Title: At1g02020 Nitroreductase family protein in Arabidopsis thaliana [AT1G02020]

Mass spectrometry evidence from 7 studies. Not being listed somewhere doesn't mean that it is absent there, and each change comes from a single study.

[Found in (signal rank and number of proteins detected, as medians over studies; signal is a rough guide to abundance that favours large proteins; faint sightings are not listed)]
- seedling  no. 3200 of 6300 (3 studies, 2000 to 4000)
- seed  no. 4200 of 7800 (1 study)
- root  no. 4100 of 7100 (2 studies, 3800 to 4400)

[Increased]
- Arabidopsis thaliana plants; carbon starvation vs control with carbon, in atg5 knockout: 1.5× (n=4)
- Arabidopsis thaliana plants; carbon starvation vs control with carbon, in atg8 nine-gene mutant: 1.7× (n=4)

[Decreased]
- roots of 11-day-old Arabidopsis thaliana seedlings; 10 mM KNO3 vs 1 mM KNO3, in Col-0 wild type: 1.6× (n=4)
- roots of 11-day-old Arabidopsis thaliana seedlings; 10 mM KNO3 vs 1 mM KNO3, in anac mutant: 1.8× (n=3)
- Arabidopsis thaliana plants; nitrogen starvation vs control with nitrogen, in atg5 knockout: 1.7× (n=4)